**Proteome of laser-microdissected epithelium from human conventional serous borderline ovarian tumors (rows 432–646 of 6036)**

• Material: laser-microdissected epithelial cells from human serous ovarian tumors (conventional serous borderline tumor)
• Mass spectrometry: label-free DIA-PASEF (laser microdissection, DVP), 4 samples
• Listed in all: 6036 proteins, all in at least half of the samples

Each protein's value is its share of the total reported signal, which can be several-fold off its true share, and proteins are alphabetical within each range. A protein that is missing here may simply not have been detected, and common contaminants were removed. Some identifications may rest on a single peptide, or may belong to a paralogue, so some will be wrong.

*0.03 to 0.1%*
ACP1 (Low molecular weight phosphotyrosine protein phosphatase); ACTG2 (Actin, gamma-enteric smooth muscle); ACTR1B (Beta-centractin); AKR1A1 (Aldo-keto reductase family 1 member A1); ALDH9A1 (4-trimethylaminobutyraldehyde dehydrogenase); API5 (Apoptosis inhibitor 5); ARL6IP5 (PRA1 family protein 3); ARPC2 (Actin-related protein 2/3 complex subunit 2); BCAP31 (B-cell receptor-associated protein 31).
CCDC154 (Coiled-coil domain-containing protein 154); CKAP4 (Cytoskeleton-associated protein 4); CPSF6 (Cleavage and polyadenylation specificity factor subunit 6); CSE1L (Exportin-2); CTBP2 (C-terminal-binding protein 2); DYNC1H1 (Cytoplasmic dynein 1 heavy chain 1); FAM3C (Protein FAM3C); FLOT2 (Flotillin-2); GLO1 (Lactoylglutathione lyase).
GNAI2 (Guanine nucleotide-binding protein G(i) subunit alpha-2); GSR (Glutathione reductase, mitochondrial); H1-10 (Histone H1.10); H2BC26 (Histone H2B type 3-B); HNRNPH1 (Heterogeneous nuclear ribonucleoprotein H); HSPA6 (Heat shock 70 kDa protein 6); IMUP (Immortalization up-regulated protein); ITGA3 (Integrin alpha-3); LAMP2 (Lysosome-associated membrane glycoprotein 2).
LIN7C (Protein lin-7 homolog C); LMAN2 (Vesicular integral-membrane protein VIP36); LRPPRC (Leucine-rich PPR motif-containing protein, mitochondrial); LRRC59 (Leucine-rich repeat-containing protein 59); MOGS (Mannosyl-oligosaccharide glucosidase); MYL12B/MYL12A (Myosin regulatory light chain 12B); NUMA1 (Nuclear mitotic apparatus protein 1); OGDH (2-oxoglutarate dehydrogenase complex component E1); OTUB1 (Ubiquitin thioesterase OTUB1).
PABPC1 (Polyadenylate-binding protein 1); PAFAH1B1 (Platelet-activating factor acetylhydrolase IB subunit beta); PSAP (Prosaposin); PSMA3 (Proteasome subunit alpha type-3); PSMB2 (Proteasome subunit beta type-2); PSMD11 (26S proteasome non-ATPase regulatory subunit 11); Q8N1Y9 (Putative uncharacterized protein FLJ37218); RAB35 (Ras-related protein Rab-35); RNPEP (Aminopeptidase B).
RPL22 (Large ribosomal subunit protein eL22); RPL32 (Large ribosomal subunit protein eL32); RPL36AL (Ribosomal protein eL42-like); RPL5 (Large ribosomal subunit protein uL18); RPS5 (Small ribosomal subunit protein uS7); S100A13 (Protein S100-A13); SEPTIN9 (Septin-9); SERPINB1 (Leukocyte elastase inhibitor); SF3B6 (Splicing factor 3B subunit 6).
SRP14 (Signal recognition particle 14 kDa protein); SRRT (Serrate RNA effector molecule homolog); TMPO (Lamina-associated polypeptide 2, isoforms beta/gamma); TSPO (Translocator protein); TSTD1 (Thiosulfate:glutathione sulfurtransferase); U2AF2 (Splicing factor U2AF 65 kDa subunit).

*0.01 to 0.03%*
ACADM (Medium-chain specific acyl-CoA dehydrogenase, mitochondrial); ACAT1 (Acetyl-CoA acetyltransferase, mitochondrial); ACO2 (Aconitate hydratase, mitochondrial); ANP32B (Acidic leucine-rich nuclear phosphoprotein 32 family member B); ARF3/ARF1 (ADP-ribosylation factor 3); ARGLU1 (Arginine and glutamate-rich protein 1); ARHGDIA (Rho GDP-dissociation inhibitor 1); ATIC (Bifunctional purine biosynthesis protein ATIC); ATP5F1E/ATP5F1EP2 (ATP synthase F(1) complex subunit epsilon, mitochondrial); ATP6V1A (V-type proton ATPase catalytic subunit A); BCLAF1 (Bcl-2-associated transcription factor 1); BRIX1 (Ribosome biogenesis protein BRX1 homolog); BSG (Basigin); CAND1 (Cullin-associated NEDD8-dissociated protein 1); CAPZA1 (F-actin-capping protein subunit alpha-1); CAPZB (F-actin-capping protein subunit beta); CAST (Calpastatin); CAT (Catalase); CBR3 (Carbonyl reductase [NADPH] 3); CBX3 (Chromobox protein homolog 3); CCDC6 (Coiled-coil domain-containing protein 6); CD74 (HLA class II histocompatibility antigen gamma chain); CD9 (CD9 antigen); CDC42 (Cell division control protein 42 homolog); CHMP2A (Charged multivesicular body protein 2a); COPG1 (Coatomer subunit gamma-1).
CORO1B (Coronin-1B); COX6B1 (Cytochrome c oxidase subunit 6B1); CPNE3 (Copine-3); CRIP2 (Cysteine-rich protein 2); CYCS (Cytochrome c); DECR1 (2,4-dienoyl-CoA reductase [(3E)-enoyl-CoA-producing], mitochondrial); DEK (Protein DEK); DNAJA2 (DnaJ homolog subfamily A member 2); DPYSL2 (Dihydropyrimidinase-related protein 2); DSG2 (Desmoglein-2); ECH1 (Delta(3,5)-Delta(2,4)-dienoyl-CoA isomerase, mitochondrial); EEF1B2 (Elongation factor 1-beta); EIF3E (Eukaryotic translation initiation factor 3 subunit E); EIF3H (Eukaryotic translation initiation factor 3 subunit H); EIF4B (Eukaryotic translation initiation factor 4B); EIF4G1 (Eukaryotic translation initiation factor 4 gamma 1); EMD (Emerin); EML2 (Echinoderm microtubule-associated protein-like 2); EPB41L2 (Band 4.1-like protein 2); ERGIC1 (Endoplasmic reticulum-Golgi intermediate compartment protein 1); ERP44 (Endoplasmic reticulum resident protein 44); ESYT1 (Extended synaptotagmin-1); ETFA (Electron transfer flavoprotein subunit alpha, mitochondrial); ETHE1 (Persulfide dioxygenase ETHE1, mitochondrial); FABP5 (Fatty acid-binding protein 5); FAU (Ubiquitin-like FUBI-ribosomal protein eS30 fusion protein).
FDXR (NADPH:adrenodoxin oxidoreductase, mitochondrial); FKBP2 (Peptidyl-prolyl cis-trans isomerase FKBP2); FKBP3 (Peptidyl-prolyl cis-trans isomerase FKBP3); FXR1 (RNA-binding protein FXR1); G3BP1 (Ras GTPase-activating protein-binding protein 1); GAR1 (H/ACA ribonucleoprotein complex subunit 1); GET3 (ATPase GET3); GLOD4 (Glyoxalase domain-containing protein 4); GPX1 (Glutathione peroxidase 1); GSTK1 (Glutathione S-transferase kappa 1); GSTO1 (Glutathione S-transferase omega-1); HADHA (Trifunctional enzyme subunit alpha, mitochondrial); HBA1 (Hemoglobin subunit alpha); HNRNPAB (Heterogeneous nuclear ribonucleoprotein A/B); HNRNPCL3/HNRNPCL1/HNRNPCL4 (Heterogeneous nuclear ribonucleoprotein C-like 3); IGF2BP2 (Insulin-like growth factor 2 mRNA-binding protein 2); IMMT (MICOS complex subunit MIC60); IVD (Isovaleryl-CoA dehydrogenase, mitochondrial); KPNB1 (Importin subunit beta-1); KTN1 (Kinectin); LAD1 (Ladinin-1); LAMP1 (Lysosome-associated membrane glycoprotein 1); LGALS3BP (Galectin-3-binding protein); LSM3 (U6 snRNA-associated Sm-like protein LSm3); LTA4H (Leukotriene A-4 hydrolase); MAP4 (Microtubule-associated protein 4).
MAPK1 (Mitogen-activated protein kinase 1); MPST (3-mercaptopyruvate sulfurtransferase); MTCH2 (Mitochondrial carrier homolog 2); NANS (N-acetylneuraminate-9-phosphate synthase); NAP1L4 (Nucleosome assembly protein 1-like 4); NDUFA13 (NADH dehydrogenase [ubiquinone] 1 alpha subcomplex subunit 13); NDUFB4 (NADH dehydrogenase [ubiquinone] 1 beta subcomplex subunit 4); NDUFS1 (NADH-ubiquinone oxidoreductase 75 kDa subunit, mitochondrial); NHERF1 (Na(+)/H(+) exchange regulatory cofactor NHE-RF1); NOLC1 (Nucleolar and coiled-body phosphoprotein 1); NPEPPS (Puromycin-sensitive aminopeptidase); NUDC (Nuclear migration protein nudC); PAFAH1B2 (Platelet-activating factor acetylhydrolase IB subunit alpha2); PARP1 (Poly [ADP-ribose] polymerase 1); PCBD1 (Pterin-4-alpha-carbinolamine dehydratase); PDCD6IP (Programmed cell death 6-interacting protein); PDHA1 (Pyruvate dehydrogenase E1 component subunit alpha, somatic form, mitochondrial); PGAM1 (Phosphoglycerate mutase 1); PGLS (6-phosphogluconolactonase); PKP3 (Plakophilin-3); PLP2 (Proteolipid protein 2); PPP2R1A (Serine/threonine-protein phosphatase 2A 65 kDa regulatory subunit A alpha isoform); PRMT5 (Protein arginine N-methyltransferase 5); PSMB4 (Proteasome subunit beta type-4); PSPC1 (Paraspeckle component 1); PTGES3 (Prostaglandin E synthase 3).
RAB10 (Ras-related protein Rab-10); RAB6A (Ras-related protein Rab-6A); RAF1 (RAF proto-oncogene serine/threonine-protein kinase); RAP1B (Ras-related protein Rap-1b); REEP5 (Receptor expression-enhancing protein 5); RHOA (Transforming protein RhoA); RNH1 (Ribonuclease inhibitor); RPL11 (Large ribosomal subunit protein uL5); RPL13A (Large ribosomal subunit protein uL13); RPL17 (Large ribosomal subunit protein uL22); RPL18A (Large ribosomal subunit protein eL20); RPL24 (Large ribosomal subunit protein eL24); RPL28 (Large ribosomal subunit protein eL28); RPLP2 (Large ribosomal subunit protein P2); RPN2 (Dolichyl-diphosphooligosaccharide--protein glycosyltransferase subunit 2); RPS10 (Small ribosomal subunit protein eS10); RPS28 (Small ribosomal subunit protein eS28); RRBP1 (Ribosome-binding protein 1); RRS1 (Ribosome biogenesis regulatory protein homolog); RTCB (RNA-splicing ligase RtcB homolog); SCCPDH (Saccharopine dehydrogenase-like oxidoreductase); SERBP1 (SERPINE1 mRNA-binding protein 1); SF1 (Splicing factor 1); SF3A1 (Splicing factor 3A subunit 1); SF3B2 (Splicing factor 3B subunit 2); SF3B3 (Splicing factor 3B subunit 3).
SLC25A1 (Tricarboxylate transport protein, mitochondrial); SNRPA1 (U2 small nuclear ribonucleoprotein A'); SON (Protein SON); SPON1 (Spondin-1); SRRM2 (Serine/arginine repetitive matrix protein 2); SRSF1 (Serine/arginine-rich splicing factor 1); STING1 (Stimulator of interferon genes protein); SUB1 (Activated RNA polymerase II transcriptional coactivator p15); TBCA (Tubulin-specific chaperone A); TES (Testin); TIAL1 (Nucleolysin TIAR); TLE5 (TLE family member 5); TOP1 (DNA topoisomerase 1); TSPAN3 (Tetraspanin-3); TST (Thiosulfate sulfurtransferase); TWF1 (Twinfilin-1); TXNL1 (Thioredoxin-like protein 1); TXNRD1 (Thioredoxin reductase 1, cytoplasmic); UBA2 (SUMO-activating enzyme subunit 2); UFC1 (Ubiquitin-fold modifier-conjugating enzyme 1); UFL1 (E3 UFM1-protein ligase 1); VARS1 (Valine--tRNA ligase); VAT1 (Synaptic vesicle membrane protein VAT-1 homolog); YWHAH (14-3-3 protein eta); ZNF207 (BUB3-interacting and GLEBS motif-containing protein ZNF207).